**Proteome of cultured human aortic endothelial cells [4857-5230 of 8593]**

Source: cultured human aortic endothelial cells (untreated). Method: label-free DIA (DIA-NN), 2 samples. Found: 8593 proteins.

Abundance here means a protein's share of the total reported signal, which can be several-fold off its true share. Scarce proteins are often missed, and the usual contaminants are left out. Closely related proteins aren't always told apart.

gene,amount (ppm),seen_in
GABPB1,13,2/2
STON1,13,2/2
GDE1,13,2/2
TAP2,13,2/2
CHKB,13,2/2
GNB1L,13,2/2
CCPG1,13,2/2
OTUD4,13,2/2
ZMYM4,13,2/2
METTL16,13,2/2
PIK3R1,13,2/2
HGSNAT,13,2/2
VPS37C,13,2/2
BRI3BP,13,2/2
VIRMA,13,2/2
LPXN,13,2/2
GATC,13,2/2
SLC15A4,13,2/2
MPDZ,13,2/2
RABGEF1,13,2/2
KIAA1671,13,2/2
HID1,13,2/2
INO80E,13,2/2
MME,13,2/2
DDX31,13,2/2
EFNA1,13,2/2
TLE3,13,2/2
SGPL1,13,2/2
PPP2R5A,13,2/2
TAMALIN,13,2/2
CADM4,13,2/2
UFSP2,13,2/2
CWC22,13,2/2
ERG28,13,2/2
TRAPPC6B,13,2/2
MAST4,13,2/2
NCOA7,13,2/2
DBR1,13,2/2
INTS8,13,2/2
CRIPT,13,2/2
C19orf47,13,2/2
PIK3CA,13,2/2
TTC9C,13,2/2
CDKN2C,13,2/2
RELCH,13,2/2
PLEKHM1,13,2/2
SPC24,13,2/2
DNAAF10,13,2/2
IRF2BPL,13,2/2
EXT2,13,2/2
MAX,13,2/2
CCDC92,13,2/2
LNPK,13,2/2
STEEP1,13,2/2
IGF1R,13,2/2
HIVEP2,13,2/2
CDC26,13,2/2
MAGI1,13,2/2
USP32,13,2/2
FNBP4,13,2/2
NARS2,13,2/2
VPS52,13,2/2
TAB1,13,2/2
GATB,13,2/2
CTDSPL2,13,2/2
RSPRY1,13,2/2
GALM,13,2/2
METTL9,13,2/2
RPS6KA4,13,2/2
FAM210A,13,2/2
CDKN1B,13,2/2
TPK1,13,2/2
POLA2,13,2/2
FAM89B,13,2/2
PTGR3,13,2/2
HSPA2,13,2/2
RNASEH2A,13,2/2
MLLT1,13,2/2
GEMIN2,13,2/2
DENND6A,13,2/2
FOXRED1,13,2/2
AP4S1,13,2/2
MAN1B1,13,2/2
KIAA1191,13,2/2
UNC119B,13,2/2
DKK1,13,2/2
SLC39A10,13,2/2
XPO6,13,2/2
HPSE,13,2/2
AXL,13,2/2
LPGAT1,13,2/2
SPC25,13,2/2
MALSU1,13,2/2
GSTM1,13,1/2
GTF3C2,13,2/2
FN3K,13,2/2
SEC14L1,13,2/2
MFGE8,12,2/2
PSMG4,12,2/2
CTSF,12,2/2
PPP4R3A,12,2/2
PPP2R2D,12,2/2
TPST2,12,2/2
AFAP1L1,12,2/2
TFB2M,12,2/2
DNAJC21,12,2/2
GTF2H3,12,2/2
RRP7A,12,2/2
POTEJ,12,2/2
MEAF6,12,2/2
CD58,12,2/2
FTSJ1,12,2/2
ASF1B,12,2/2
TLE1,12,2/2
RPP14,12,2/2
RPS19BP1,12,2/2
STK4,12,2/2
UBR1,12,2/2
AKAP1,12,2/2
OARD1,12,2/2
IMPACT,12,2/2
DPH5,12,2/2
CFI,12,2/2
MED10,12,2/2
RNF167,12,2/2
PEX13,12,2/2
RGS10,12,2/2
SESTD1,12,2/2
GPC1,12,2/2
MRPL10,12,2/2
POLR3F,12,2/2
ZFP91,12,2/2
CDKN2AIPNL,12,2/2
ARHGEF11,12,2/2
SCD,12,2/2
BRAT1,12,2/2
COL6A3,12,2/2
CAMKK2,12,2/2
EIF2AK3,12,2/2
SRPX2,12,2/2
BRI3,12,2/2
SLC7A5,12,2/2
ZNF148,12,2/2
TSPAN6,12,2/2
CLCN3,12,2/2
USP13,12,2/2
BCKDK,12,2/2
DDX10,12,2/2
SFT2D3,12,2/2
SRXN1,12,2/2
FLT4,12,2/2
AGTPBP1,12,2/2
RALGAPA2,12,2/2
URB2,12,2/2
LPCAT4,12,2/2
TBC1D2B,12,2/2
MPV17,12,2/2
TNFAIP8L3,12,2/2
MED23,12,2/2
RANBP10,12,2/2
TNFAIP8L1,12,2/2
INTS14,12,2/2
PDCD2L,12,2/2
SEC11C,12,2/2
UPF3B,12,2/2
SLC27A1,12,2/2
SYNE1,12,2/2
PLEKHM2,12,2/2
ELP5,12,2/2
FAM43A,12,2/2
ALKBH6,12,2/2
ZNF687,12,2/2
C1orf50,12,2/2
ARIH2,12,2/2
CCDC181,12,2/2
CREG1,12,2/2
WDR91,12,2/2
FOXP1,12,2/2
CDC42EP4,12,2/2
DAPK1,12,2/2
AKT3,12,2/2
KRI1,12,2/2
CAPN7,12,2/2
THTPA,12,2/2
RCOR3,12,2/2
PXK,12,2/2
CLEC16A,12,2/2
CCDC9B,12,2/2
PHF23,12,2/2
BCAS3,12,2/2
NBN,12,2/2
MTA3,12,2/2
TARBP2,12,2/2
EPHA4,12,2/2
SYNJ1,12,2/2
SMARCD1,12,2/2
EHMT2,12,2/2
ALG12,12,2/2
EMCN,12,2/2
ODR4,12,2/2
GOLGA7,12,2/2
MAPK12,12,2/2
FGD4,12,2/2
SEL1L3,12,2/2
PRNP,12,2/2
RUSF1,12,2/2
KIFAP3,12,2/2
OXSM,12,2/2
ITPKB,12,2/2
TNS2,12,2/2
TAF9/TAF9B,12,2/2
RAB43,12,2/2
TCN2,12,2/2
TTC14,12,2/2
STX18,12,2/2
RGS3,12,2/2
MPZL2,12,2/2
DYM,12,2/2
RBM15B,12,2/2
SFSWAP,12,2/2
GALNT4,12,2/2
TMEM181,12,2/2
LENG8,12,2/2
KLHL18,12,2/2
TBP,12,2/2
RSF1,12,2/2
INTS7,12,2/2
FGD1,12,2/2
APBB2,12,2/2
WDR55,12,2/2
PNPLA2,12,2/2
RIOK2,12,2/2
ARHGAP28,12,2/2
PHACTR4,12,2/2
RBM6,12,2/2
PIP5K1C,12,2/2
DENND3,12,2/2
URI1,12,2/2
LAMA3,12,2/2
NFATC1,12,2/2
EHHADH,12,2/2
BAK1,12,2/2
CASP10,12,2/2
NBEAL2,12,2/2
ZFYVE21,12,2/2
AP3M2,12,2/2
STK38L,12,2/2
IVNS1ABP,11,2/2
FILIP1,11,2/2
RCC1L,11,2/2
RELL1,11,2/2
HABP4,11,2/2
METTL14,11,2/2
INTS12,11,2/2
FIBP,11,2/2
TARS2,11,2/2
ZMYM3,11,2/2
MIF4GD,11,2/2
SBF2,11,2/2
IQGAP3,11,2/2
F8A1,11,2/2
WDR54,11,2/2
MRPL33,11,2/2
CCDC167,11,2/2
SPTY2D1,11,2/2
TRAF6,11,2/2
PALS1,11,2/2
XIAP,11,2/2
CROCC,11,2/2
RAB27B/RAB27A,11,2/2
PARD3,11,2/2
NOL3,11,2/2
BUD13,11,2/2
CASKIN2,11,2/2
PC,11,2/2
MTMR10,11,2/2
CTBS,11,2/2
TMEM63B,11,2/2
ERCC3,11,2/2
USP27X/USP22,11,2/2
ROR1,11,2/2
NFATC2IP,11,2/2
GSTZ1,11,2/2
CYP27A1,11,2/2
NUS1,11,2/2
MCEE,11,2/2
CBX6,11,2/2
RINT1,11,2/2
APTX,11,2/2
CHPT1,11,2/2
TMPPE,11,2/2
FAM124B,11,2/2
CEP170B,11,2/2
TSC22D2,11,2/2
WASF1,11,2/2
NUDT1,11,2/2
NCOA3,11,2/2
TMCO3,11,2/2
RALBP1,11,2/2
TSEN34,11,2/2
PKHD1L1,11,2/2
P3H2,11,2/2
DIPK2B,11,2/2
BORCS7,11,2/2
SYTL4,11,2/2
EML2,11,2/2
ZFYVE16,11,2/2
LLGL1,11,2/2
MAP3K11,11,2/2
TNFRSF10D,11,2/2
C5orf22,11,2/2
NAXD,11,2/2
GRAP,11,2/2
NADK2,11,2/2
FAT4,11,2/2
ATP8A1,11,2/2
SMG5,11,2/2
RSL24D1,11,2/2
ALG6,11,2/2
TRAPPC12,11,2/2
CRLF3,11,2/2
CERS5,11,2/2
CHM,11,2/2
ELK3,11,2/2
TMEM50A,11,2/2
C1orf198,11,2/2
TTC19,11,2/2
KIF4A,11,2/2
WIZ,11,2/2
FECH,11,2/2
CC2D1B,11,2/2
RECK,11,2/2
MVK,11,2/2
PTEN,11,2/2
RMND5A,11,2/2
UBP1,11,2/2
MIOS,11,2/2
PNMA2,11,2/2
ARRDC1,11,2/2
ATG16L1,11,2/2
DVL2,11,2/2
CDR2L,11,2/2
MYO5C,11,2/2
CCDC137,11,2/2
NDUFAF5,11,2/2
SOX18,11,2/2
WARS2,11,2/2
HAUS5,11,2/2
GFM2,11,2/2
TTC7B,11,2/2
KNTC1,11,2/2
SCRN2,11,2/2
CDKAL1,11,2/2
SH2B1,11,2/2
GRAMD1A,11,2/2
PHLDB2,11,2/2
TRAF2,11,2/2
P4HTM,11,2/2
TERF2,11,2/2
GALNT6,11,2/2
FRMD4A,11,2/2
PDPK1,11,2/2
LIPG,11,2/2
RAPGEF2,11,2/2
SLC6A6,11,2/2
SNX8,11,2/2
RTN4IP1,11,2/2
DUSP22,11,2/2
FBXO38,11,2/2
MEX3D,11,2/2
PIP4P2,11,2/2
KLHL13,11,2/2
STX2,11,2/2
RFX1,11,2/2